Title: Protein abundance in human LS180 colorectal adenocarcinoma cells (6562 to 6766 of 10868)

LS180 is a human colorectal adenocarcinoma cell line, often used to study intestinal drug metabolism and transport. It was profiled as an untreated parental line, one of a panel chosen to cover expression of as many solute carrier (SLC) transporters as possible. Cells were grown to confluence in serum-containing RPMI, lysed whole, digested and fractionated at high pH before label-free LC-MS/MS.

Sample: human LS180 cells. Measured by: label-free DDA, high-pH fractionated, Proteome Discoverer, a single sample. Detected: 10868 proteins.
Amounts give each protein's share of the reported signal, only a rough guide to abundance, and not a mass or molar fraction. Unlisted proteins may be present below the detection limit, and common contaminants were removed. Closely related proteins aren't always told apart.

gene	protein	amount (ppm)
DTNA	Dystrobrevin alpha	6.4
PEX13	Peroxisomal membrane protein PEX13	6.4
APBB2	Amyloid beta precursor protein binding family B member 2	6.4
EIF2AK3	Eukaryotic translation initiation factor 2-alpha kinase 3	6.4
NEK6	Serine/threonine-protein kinase Nek6	6.4
PRKCZ	Protein kinase C zeta type	6.4
ITGB6	Integrin beta-6	6.4
SLC5A3	Sodium/myo-inositol cotransporter	6.4
GDPGP1	GDP-D-glucose phosphorylase 1	6.4
ATF7	Cyclic AMP-dependent transcription factor ATF-7	6.4
KBTBD2	Kelch repeat and BTB domain-containing protein 2	6.4
TNFAIP8	Tumor necrosis factor alpha-induced protein 8	6.4
SEC61G	Protein transport protein Sec61 subunit gamma	6.4
ETS1	Protein C-ets-1	6.4
CRELD1	Protein disulfide isomerase CRELD1	6.4
LRRC8B	Volume-regulated anion channel subunit LRRC8B	6.4
CCDC9B	Coiled-coil domain-containing protein 9B	6.4
FOXP4	Forkhead box protein P4	6.4
TENM3	Teneurin-3	6.4
COLEC12	Collectin-12	6.3
TMCO4	Transmembrane and coiled-coil domain-containing protein 4	6.3
DENND1B	DENN domain-containing protein 1B	6.3
ST3GAL4	CMP-N-acetylneuraminate-beta-galactosamide-alpha-2,3-sialyltransferase 4	6.3
EFHD1	EF-hand domain-containing protein D1	6.3
DYNC2I2	Cytoplasmic dynein 2 intermediate chain 2	6.3
GNA12	Guanine nucleotide-binding protein subunit alpha-12	6.3
UBE3D	E3 ubiquitin-protein ligase E3D	6.3
TTLL5	Tubulin polyglutamylase TTLL5	6.3
ATAT1	Alpha-tubulin N-acetyltransferase 1	6.3
NHS	Actin remodeling regulator NHS	6.3
A1CF	APOBEC1 complementation factor	6.3
FAM210B	Protein FAM210B, mitochondrial	6.3
KLHL36	Kelch-like protein 36	6.3
PWWP2A	PWWP domain-containing protein 2A	6.3
TMEM45B	Transmembrane protein 45B	6.3
ABHD17C	Alpha/beta hydrolase domain-containing protein 17C	6.3
PCTP	Phosphatidylcholine transfer protein	6.3
RERE	Arginine-glutamic acid dipeptide repeats protein	6.3
IQSEC2	IQ motif and SEC7 domain-containing protein 2	6.3
ZNF66	Zinc finger protein 66	6.3
APOD	Apolipoprotein D	6.3
ZNF827	Zinc finger protein 827	6.3
MTHFR	Methylenetetrahydrofolate reductase (NADPH)	6.3
PARL	Presenilin-associated rhomboid-like protein, mitochondrial	6.2
C1orf21	Uncharacterized protein C1orf21	6.2
CABLES1	CDK5 and ABL1 enzyme substrate 1	6.2
FBXW5	F-box/WD repeat-containing protein 5	6.2
TMEM238	Transmembrane protein 238	6.2
FCHO1	F-BAR domain only protein 1	6.2
STARD13	StAR-related lipid transfer protein 13	6.2
NGFR	Tumor necrosis factor receptor superfamily member 16	6.2
TNFAIP3	Tumor necrosis factor alpha-induced protein 3	6.2
STAT5B	Signal transducer and activator of transcription 5B	6.2
HMOX1	Heme oxygenase 1	6.2
VRK3	Serine/threonine-protein kinase VRK3	6.2
ZFAND3	AN1-type zinc finger protein 3	6.2
DPP8	Dipeptidyl peptidase 8	6.2
PSMC3IP	Homologous-pairing protein 2 homolog	6.2
LDAH	Lipid droplet-associated hydrolase	6.2
UBAC1	Ubiquitin-associated domain-containing protein 1	6.2
TBPL1	TATA box-binding protein-like 1	6.2
PPT2	Lysosomal thioesterase PPT2	6.2
WEE1	Wee1-like protein kinase	6.2
FIGNL1	Fidgetin-like protein 1	6.2
HPS1	BLOC-3 complex member HPS1	6.2
CPTP	Ceramide-1-phosphate transfer protein	6.2
DNM1	Dynamin-1	6.2
HSPBAP1	HSPB1-associated protein 1	6.1
MCTP2	Multiple C2 and transmembrane domain-containing protein 2	6.1
UXS1	UDP-glucuronic acid decarboxylase 1	6.1
ZBTB2	Zinc finger and BTB domain-containing protein 2	6.1
RPGRIP1L	Protein fantom	6.1
NAA80	N-alpha-acetyltransferase 80	6.1
ZNF703	Zinc finger protein 703	6.1
LRRC14	Leucine-rich repeat-containing protein 14	6.1
LGALS9	Galectin-9	6.1
CCP110	Centriolar coiled-coil protein of 110 kDa	6.1
SUFU	Suppressor of fused homolog	6.1
SOD3	Extracellular superoxide dismutase [Cu-Zn]	6.1
FOSL1	Fos-related antigen 1	6.1
GLIPR2	Golgi-associated plant pathogenesis-related protein 1	6.1
RNF34	E3 ubiquitin-protein ligase RNF34	6.1
AFMID	Kynurenine formamidase	6.1
ECM1	Extracellular matrix protein 1	6.1
KIF18A	Kinesin-like protein KIF18A	6.1
CCDC174	Coiled-coil domain-containing protein 174	6.1
TASP1	Threonine aspartase 1	6.1
CRCP	DNA-directed RNA polymerase III subunit RPC9	6.1
TMEM59	Transmembrane protein 59	6.1
DOT1L	Histone-lysine N-methyltransferase, H3 lysine-79 specific	6.1
BAG4	BAG family molecular chaperone regulator 4	6.1
RAD17	Cell cycle checkpoint protein RAD17	6.1
TMEM41A	Transmembrane protein 41A	6.1
FCGRT	IgG receptor FcRn large subunit p51	6.1
CENPQ	Centromere protein Q	6.1
TIMM22	Mitochondrial import inner membrane translocase subunit Tim22	6.1
DMTN	Dematin	6.1
CEP164	Centrosomal protein of 164 kDa	6
ZNF581	Zinc finger protein 581	6
RNF170	E3 ubiquitin-protein ligase RNF170	6
TTN	Titin	6
KYNU	Kynureninase	6
GPC1	Glypican-1	6
FER	Tyrosine-protein kinase Fer	6
SLC4A4	Electrogenic sodium bicarbonate cotransporter 1	6
ZFYVE21	Zinc finger FYVE domain-containing protein 21	6
THAP4	Peroxynitrite isomerase THAP4	6
SERPINF1	Pigment epithelium-derived factor	6
ZNF195	Zinc finger protein 195	6
BICDL2	BICD family-like cargo adapter 2	6
NECTIN1	Nectin-1	6
ISCA2	Iron-sulfur cluster assembly 2 homolog, mitochondrial	6
TAF3	Transcription initiation factor TFIID subunit 3	6
SLITRK6	SLIT and NTRK-like protein 6	6
LDHD	Probable D-lactate dehydrogenase, mitochondrial	6
PWWP3A	PWWP domain-containing DNA repair factor 3A	6
RRN3	RNA polymerase I-specific transcription initiation factor RRN3	6
ZDHHC3	Palmitoyltransferase ZDHHC3	6
CNTROB	Centrobin	6
EI24	Etoposide-induced protein 2.4 homolog	6
IGSF3	Immunoglobulin superfamily member 3	6
FBXL20	F-box/LRR-repeat protein 20	6
SLC7A6OS	Probable RNA polymerase II nuclear localization protein SLC7A6OS	5.9
FBXL17	F-box/LRR-repeat protein 17	5.9
TMPRSS2	Transmembrane protease serine 2	5.9
PCGF1	Polycomb group RING finger protein 1	5.9
PHAF1	Phagosome assembly factor 1	5.9
KLHL42	Kelch-like protein 42	5.9
MAP1S	Microtubule-associated protein 1S	5.9
DNAJA4	DnaJ homolog subfamily A member 4	5.9
DGKH	Diacylglycerol kinase eta	5.9
TMEM131L	Transmembrane protein 131-like	5.9
UQCC3	Ubiquinol-cytochrome-c reductase complex assembly factor 3	5.9
ADCY6	Adenylate cyclase type 6	5.9
SYBU	Syntabulin	5.9
TBC1D25	TBC1 domain family member 25	5.9
UPRT	Uracil phosphoribosyltransferase homolog	5.9
SPNS1	Protein spinster homolog 1	5.9
CLCN5	H(+)/Cl(-) exchange transporter 5	5.9
ZNF746	Zinc finger protein 746	5.9
CBX2	Chromobox protein homolog 2	5.9
DNAJC30	DnaJ homolog subfamily C member 30, mitochondrial	5.9
USP33	Ubiquitin carboxyl-terminal hydrolase 33	5.9
SIMC1	SUMO-interacting motif-containing protein 1	5.9
ZNF594	Zinc finger protein 594	5.9
BOLA3	BolA-like protein 3	5.9
PEX12	Peroxisome assembly protein 12	5.9
SNAP47	Synaptosomal-associated protein 47	5.8
PDE4D	3',5'-cyclic-AMP phosphodiesterase 4D	5.8
PKD2	Polycystin-2	5.8
HES1	Transcription factor HES-1	5.8
RAB2B	Ras-related protein Rab-2B	5.8
TRMT13	tRNA:m(4)X modification enzyme TRM13 homolog	5.8
TGFB1I1	Transforming growth factor beta-1-induced transcript 1 protein	5.8
RNF10	E3 ubiquitin-protein ligase RNF10	5.8
MIB2	E3 ubiquitin-protein ligase MIB2	5.8
HSCB	Iron-sulfur cluster co-chaperone protein HscB	5.8
TIGD2	Tigger transposable element-derived protein 2	5.8
MIGA1	Mitoguardin 1	5.8
ZCCHC4	rRNA N(6)-adenosine-methyltransferase ZCCHC4	5.8
GLMP	Glycosylated lysosomal membrane protein	5.8
PGS1	CDP-diacylglycerol--glycerol-3-phosphate 3-phosphatidyltransferase, mitochondrial	5.8
TRIM41	E3 ubiquitin-protein ligase TRIM41	5.8
CDH2	Cadherin-2	5.8
MYC	Myc proto-oncogene protein	5.8
CCM2	Cerebral cavernous malformations 2 protein	5.8
ZNHIT3	Zinc finger HIT domain-containing protein 3	5.8
NHLRC3	NHL repeat-containing protein 3	5.8
TRMT2B	tRNA (uracil-5-)-methyltransferase homolog B	5.8
FZD6	Frizzled-6	5.8
METTL18	Histidine protein methyltransferase 1 homolog	5.8
CLK2	Dual specificity protein kinase CLK2	5.7
DNMT3A	DNA (cytosine-5)-methyltransferase 3A	5.7
NDUFB2	NADH dehydrogenase [ubiquinone] 1 beta subcomplex subunit 2, mitochondrial	5.7
CARD19	Caspase recruitment domain-containing protein 19	5.7
CBX6	Chromobox protein homolog 6	5.7
BICC1	Protein bicaudal C homolog 1	5.7
FARP1	FERM, ARHGEF and pleckstrin domain-containing protein 1	5.7
BICD1	Protein bicaudal D homolog 1	5.7
SH2B1	SH2B adapter protein 1	5.7
ANXA9	Annexin A9	5.7
MCC	Colorectal mutant cancer protein	5.7
NUBPL	Iron-sulfur cluster transfer protein NUBPL	5.7
MBNL3	Muscleblind-like protein 3	5.7
PAQR4	Progestin and adipoQ receptor family member 4	5.7
MVB12B	Multivesicular body subunit 12B	5.7
GPBP1L1	Vasculin-like protein 1	5.7
GABARAPL2	Gamma-aminobutyric acid receptor-associated protein-like 2	5.7
PLEKHF1	Pleckstrin homology domain-containing family F member 1	5.7
KDM5B	Lysine-specific demethylase 5B	5.6
CLCN2	Chloride channel protein 2	5.6
AGPAT4	1-acyl-sn-glycerol-3-phosphate acyltransferase delta	5.6
COA1	Cytochrome c oxidase assembly factor 1 homolog	5.6
CYHR1	Cysteine and histidine-rich protein 1	5.6
FBXO21	F-box only protein 21	5.6
ZMIZ1	Zinc finger MIZ domain-containing protein 1	5.6
BANP	Protein BANP	5.6
GABPB1	GA-binding protein subunit beta-1	5.6
TRPS1	Zinc finger transcription factor Trps1	5.6
CSNK1E	Casein kinase I isoform epsilon	5.6
VDR	Vitamin D3 receptor	5.6
SPICE1	Spindle and centriole-associated protein 1	5.6
YDJC	Carbohydrate deacetylase	5.6
RANBP17	Ran-binding protein 17	5.6
HSPA1L	Heat shock 70 kDa protein 1-like	5.6